# Serine/threonine-protein phosphatase 4 regulatory subunit 2 (PPP4R2) in Homo sapiens [Q9NY27] (entries 1 to 208 of 625)

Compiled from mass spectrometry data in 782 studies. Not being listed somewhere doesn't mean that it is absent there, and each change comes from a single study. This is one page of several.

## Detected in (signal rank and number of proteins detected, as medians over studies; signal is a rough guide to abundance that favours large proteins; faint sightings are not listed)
- cultured breast cell line — #660 of 6900 (1 study)
- mammary xenograft tumor (Homo sapiens with Mus musculus) — #1000 of 8100 (1 study)
- NCI-H660 cells — #1100 of 9500 (1 study)
- GSC456 glioblastoma stem cells — #1100 of 7000 (1 study)
- BT40 cells — #990 of 4600 (1 study)
- OCI cells — #780 of 2900 (1 study)
- lymphoma cell lines — #1400 of 9100 (1 study)
- mammary epithelial and breast cancer cell lines — #1000 of 4300 (1 study)
- NCI-H929 cells — #1500 of 8500 (1 study)
- KBM-7 cells — #1400 of 7500 (1 study)
- stem cell-derived cerebral organoids — #1200 of 5600 (1 study)
- JJN-3 cells — #1500 of 8400 (1 study)
- telencephalic organoids — #1300 of 5900 (1 study)
- T-ALL cells — #1500 of 7500 (1 study)
- fibroblasts (Homo sapiens with Human betaherpesvirus 5) — #1500 of 6900 (1 study)
- 1321N1 cells — #1900 of 11000 (1 study)
- OCI-Ly1 cells — #1600 of 7900 (1 study)
- NALM-6 cells — #1700 of 8100 (1 study)
- MOLT-4 cells — #1400 of 5600 (2 studies)
- MEL202 R625G-DEG cells — #1700 of 7900 (1 study)
- CHME3 cells — #1200 of 3800 (1 study)
- naive pluripotent stem cells — #1300 of 4300 (1 study)
- GP2d cells — #1500 of 6200 (1 study)
- hESC-derived organoids — #1700 of 7200 (1 study)
- glioma stem cells — #1700 of 7000 (3 studies, 1600 to 3500)
- RC-K8 cells — #1800 of 7800 (1 study)
- SK-MEL-28 cells — #2100 of 11000 (1 study)
- SW48 cells — #1200 of 3400 (1 study)
- Ishikawa cells — #1500 of 5400 (2 studies, 1200 to 1800)
- fibroblasts (Homo sapiens with Murine respirovirus) — #1800 of 7300 (1 study)
- peripheral blood leukocytes — #1300 of 4100 (1 study)
- Ramos cells — #1700 of 6600 (3 studies, 1400 to 2700)
- 451Lu cells — #1300 of 4000 (1 study)
- stem cell-derived islets — #1500 of 4700 (1 study)
- ERα-CALUX cells — #1500 of 4700 (1 study)
- BT-20 cells — #1900 of 8100 (1 study)
- thymus — #1200 of 3100 (1 study)
- A549 cells (Homo sapiens with Simian adenovirus Y25 with Severe acute respiratory syndrome coronavirus 2) — #1700 of 6400 (1 study)
- KG-1a cells — #1700 of 6000 (1 study)
- neuroblastoma cells — #1100 of 2700 (2 studies, 780 to 1500)
- SUP-T1 cells — #1100 of 2700 (2 studies, 1000 to 1200)
- KM12L4a cells — #1700 of 5600 (1 study)
- neurons — #1700 of 5800 (1 study)
- double-positive cells — #1700 of 5800 (1 study)
- SK-BR-3 cells — #1700 of 5600 (3 studies, 1600 to 1800)
- VCaP cells — #1800 of 6300 (2 studies, 1300 to 2200)
- embryoid bodies — #1900 of 7200 (1 study)
- Kasumi-1 cells — #1500 of 4500 (3 studies, 1400 to 2400)
- TEX cells — #1800 of 6800 (1 study)
- H9 embryonic stem cells — #1500 of 4600 (1 study)
- MDA-MB-231-LM2 cells — #1700 of 5600 (1 study)
- SNU-C5 cells (Homo sapiens with Escherichia coli) — #2200 of 9100 (1 study)
- luminal progenitor cells — #1700 of 5800 (1 study)
- LM2 cells — #2000 of 7400 (1 study)
- skin tumor — #1900 of 6500 (1 study)
- MM6 cells — #1800 of 5900 (1 study)
- CD34+ hematopoietic stem/progenitor cells — #1900 of 7000 (1 study)
- HK-2 cells (Homo sapiens with Severe acute respiratory syndrome coronavirus 2) — #1500 of 4300 (1 study)
- prostate cancer organoids — #2000 of 7100 (1 study)
- SNU-C5 cells — #2100 of 8000 (1 study)
- SK-MEL-2 cells — #1900 of 6600 (1 study)
- HAP1 cells — #2000 of 7100 (11 studies, middle half 1900 to 2600)
- A549-hACE2 cells (Homo sapiens with Severe acute respiratory syndrome coronavirus 2) — #1900 of 6700 (1 study)
- SEM cells — #2100 of 8100 (1 study)
- LS174T cells — #1600 of 4700 (2 studies, 1500 to 1800)
- MV4-11 cells — #1900 of 6300 (6 studies, 1500 to 3800)
- LOUCY cells — #1400 of 3600 (1 study)
- OVCAR-8 cells — #2000 of 6600 (1 study)
- H1975 cells — #1300 of 3000 (1 study)
- KARPAS-45 cells — #1400 of 3400 (1 study)
- 1BR3-hTERT cells — #2100 of 7400 (1 study)
- LP-1 cells — #2200 of 8100 (1 study)
- HSB-2 cells — #1400 of 3300 (1 study)
- cerebral organoids — #2000 of 6800 (5 studies, 2000 to 2900)
- leukemic stem/progenitor cells — #2200 of 7800 (1 study)
- Jurkat cells — #1900 of 6200 (17 studies, middle half 1500 to 2400)
- BEAS-2B cells — #1800 of 5100 (2 studies, 1100 to 2400)
- mobilized peripheral blood CD34+ cells — #2200 of 8300 (1 study)
- P12-ICHIKAWA cells — #1400 of 3300 (1 study)
- Ewing sarcoma xenograft tumors (Homo sapiens with Mus musculus) — #1900 of 5600 (1 study)
- CCRF-CEM cells — #1500 of 3600 (1 study)
- pluripotent stem cells — #1900 of 5600 (1 study)
- LS1034 cells — #2200 of 7900 (1 study)
- SU.86.86 cells — #2200 of 7900 (1 study)
- prostate cancer cells — #2100 of 7100 (3 studies, 1300 to 2400)
- iPSC-derived neural cells — #2300 of 8300 (1 study)
- HCT-15 cells — #1900 of 5900 (2 studies, 590 to 3300)
- OCI-AML2 cells — #1800 of 5200 (2 studies, 1700 to 2000)
- U1 cells (Homo sapiens with Human immunodeficiency virus 1) — #2000 of 6400 (1 study)
- fibroblasts — #2100 of 7000 (4 studies, 1800 to 4400)
- HPAC cells — #2000 of 6100 (1 study)
- 143B cells — #1700 of 4500 (1 study)
- Mono-Mac-6 cells — #2000 of 6000 (1 study)
- U937 cells — #1900 of 5400 (6 studies, 1500 to 2300)
- neural progenitor cells — #2200 of 7300 (3 studies, 1300 to 3300)
- SIG-M5 cells — #2000 of 5800 (1 study)
- BT-474 cells — #2000 of 5800 (4 studies, 1900 to 4200)
- NB4 cells — #2000 of 6000 (1 study)
- ALL-SIL cells — #1500 of 3300 (1 study)
- LS180 cells — #2700 of 11000 (1 study)
- SW480 and SW620 cells — #1600 of 3700 (1 study)
- HK-2 cells — #1800 of 4600 (2 studies, 980 to 2600)
- AMO-1 cells — #1600 of 3900 (2 studies, 820 to 2500)
- PEER cells — #1500 of 3400 (1 study)
- iPSC-derived neuronal cells — #2300 of 7600 (1 study)
- CD4+CCR6+ T cells — #1900 of 5000 (1 study)
- A549-hACE2 cells — #2200 of 6700 (1 study)
- SW480 cells — #2200 of 6700 (8 studies, middle half 1900 to 2600)
- HFFF2 cells (Homo sapiens with Human betaherpesvirus 5) — #2200 of 6800 (1 study)
- Flp-In 293 cells — #2300 of 7700 (1 study)
- Patu-T cells — #1400 of 2800 (1 study)
- HPB-ALL cells — #1500 of 3200 (1 study)
- patient-derived tumoroids — #2200 of 6600 (1 study)
- H460 cells — #1900 of 4800 (2 studies, 1200 to 2500)
- HT-29 cells — #2300 of 7500 (5 studies, 1600 to 5000)
- trophectoderm-like cells — #2500 of 8600 (1 study)
- neural stem cells — #2500 of 8400 (2 studies, 1800 to 3100)
- AsPC-1 cells — #2000 of 5300 (2 studies, 1900 to 2100)
- T cells — #1700 of 3900 (6 studies, 1400 to 2600)
- KM12 cells — #2000 of 5500 (2 studies, 1900 to 2100)
- induced pluripotent stem cells — #2400 of 7500 (16 studies, middle half 2100 to 2900)
- EOL-1 cells — #2100 of 5900 (1 study)
- OPM-2 cells — #2500 of 8100 (1 study)
- MOLT-16 cells — #1600 of 3400 (1 study)
- C-28/I2 cells — #1700 of 3800 (1 study)
- LM3 cells — #2000 of 5300 (1 study)
- EBC-1 cells — #2000 of 5000 (2 studies, 1000 to 2900)
- U2OS cells — #2000 of 5200 (16 studies, middle half 1900 to 2300)
- WM239A cells — #2400 of 7200 (1 study)
- NCI-H1650 cells — #1600 of 3300 (1 study)
- PL-21 cells — #2100 of 5700 (1 study)
- tonsil — #2000 of 5000 (1 study)
- A549 cells (Homo sapiens with Human adenovirus C serotype 5) — #2100 of 5600 (1 study)
- colon cancer cells — #2200 of 6100 (1 study)
- SET-2 cells — #2200 of 5900 (1 study)
- MDA-MB-468 cells — #2200 of 6200 (4 studies, 1800 to 3800)
- LUHMES cells — #1900 of 4700 (2 studies, 1100 to 2700)
- HEK293 cells — #2300 of 6600 (37 studies, middle half 2000 to 2900)
- patient-derived glioblastoma cells — #1800 of 4100 (1 study)
- QBI-293 cells — #2400 of 7000 (1 study)
- T47D cells — #2100 of 5200 (6 studies, 1500 to 2700)
- H1299 cells — #2500 of 7500 (2 studies, 2400 to 2600)
- H441 cells — #2500 of 7600 (3 studies, 2000 to 4100)
- UT-7 cells — #2200 of 5900 (1 study)
- JeKo-1 cells — #2100 of 5500 (1 study)
- SUM159PT cells — #2200 of 5600 (5 studies, 1800 to 3400)
- HCCLM3 cells — #2200 of 5800 (1 study)
- SK-N-BE(2) cells — #2300 of 6600 (2 studies, 2300 to 2400)
- RKO cells — #2200 of 5900 (7 studies, 1500 to 2700)
- NCI-H292 cells — #2200 of 6000 (1 study)
- HLE-B3 cells — #2000 of 4600 (1 study)
- ovarian clear cell carcinoma cells — #2300 of 6100 (1 study)
- hepatocytes — #1900 of 4300 (2 studies, 1800 to 2100)
- ME-1 cells — #2200 of 5800 (1 study)
- HCT116 cells — #2200 of 5400 (29 studies, middle half 1800 to 2800)
- K029A cells — #2400 of 6600 (1 study)
- OCI-AML3 cells — #1900 of 4300 (3 studies, 1900 to 2200)
- A549-ACE2 cells — #2200 of 5700 (3 studies, 1800 to 3200)
- MKN cells — #1400 of 2200 (1 study)
- ML-2 cells — #2300 of 5800 (1 study)
- cervical squamous cell carcinoma cells — #2400 of 6300 (1 study)
- pancreatic cancer cell lines — #1800 of 3500 (1 study)
- Ewing sarcoma cells — #2500 of 7300 (1 study)
- MCF-7 cells — #2200 of 5600 (22 studies, middle half 2100 to 2400)
- THP-1 cells — #2300 of 6000 (11 studies, middle half 1900 to 2800)
- esophagus — #2300 of 6000 (1 study)
- A549-ACE2 cells (Homo sapiens with Severe acute respiratory syndrome-related coronavirus) — #2300 of 5700 (1 study)
- pancreatic duct-like organoids — #2100 of 5200 (2 studies, 1900 to 2300)
- embryonic stem cells — #2500 of 7200 (5 studies, 1500 to 3000)
- Panc-1 cells — #2400 of 6600 (5 studies, 1800 to 3400)
- NUGC cells — #1400 of 2200 (1 study)
- HFFF-TERT fibroblasts (Homo sapiens with Human betaherpesvirus 5) — #2500 of 7000 (2 studies, 2000 to 3000)
- SW620 cells — #2400 of 6700 (4 studies, 1400 to 3000)
- KG-1 cells — #2300 of 6000 (1 study)
- HMEC-1 cells — #1700 of 3300 (1 study)
- MelJuSo cells — #2100 of 5000 (2 studies, 1900 to 2400)
- BeWo b30 cells — #1900 of 4000 (1 study)
- MOLM-13 cells — #2300 of 5800 (3 studies, 2000 to 4100)
- RS4;11 cells — #2300 of 5800 (1 study)
- T-REx-293 cells — #2500 of 7100 (2 studies, 2400 to 2700)
- MCF7 and T47D cells — #2600 of 7400 (1 study)
- A549 cells — #2400 of 6400 (25 studies, middle half 2000 to 2900)
- OCI-AML5 cells — #2300 of 5900 (1 study)
- A549-ACE2 cells (Homo sapiens with Severe acute respiratory syndrome coronavirus 2) — #2300 of 5700 (3 studies, 1900 to 3300)
- THP-1 cells (Homo sapiens with Semliki Forest virus) — #2100 of 4900 (1 study)
- UM-UC-3 cells — #2200 of 5200 (1 study)
- ABC-1 cells — #1800 of 3300 (1 study)
- iPSC-derived retinal pigment epithelium — #2700 of 7600 (1 study)
- A431/CCKBR cells — #1800 of 3500 (1 study)
- HMC3 cells — #2700 of 8100 (2 studies, 2500 to 3000)
- induced neurons — #2700 of 7800 (2 studies, 2600 to 2800)
- DKFZ-BT40 cells — #2300 of 5600 (1 study)
- SQ20B cells — #1700 of 3200 (1 study)
- pluripotent stem cell-derived neurons — #2000 of 4100 (1 study)
- skin fibroblasts — #2500 of 6400 (2 studies, 2000 to 3000)
- SH-SY5Y cells — #2700 of 7500 (12 studies, middle half 2400 to 3100)
- HEK293T cells — #2300 of 5600 (40 studies, middle half 1800 to 2500)
- choroid plexus organoids — #2500 of 6300 (1 study)
- HEK293 Flp-In cells — #2800 of 8400 (1 study)
- 92-1 cells — #1700 of 2900 (1 study)
- SK-N-BE(2) cells (Homo sapiens with Human alphaherpesvirus 3) — #2300 of 5600 (1 study)
- PC-3 cells — #2600 of 6900 (7 studies, 1400 to 4500)
- frontal lobe — #1700 of 3000 (1 study)
- DLD-1 cells — #1900 of 3800 (9 studies, middle half 1600 to 3100)
- H1688 cells — #1500 of 2200 (1 study)
- RPMI-8226 cells — #2500 of 6200 (2 studies, 1700 to 3300)
- acute myeloid leukemia cells — #2100 of 4300 (1 study)
- Panc 10.05 cells — #2300 of 5500 (1 study)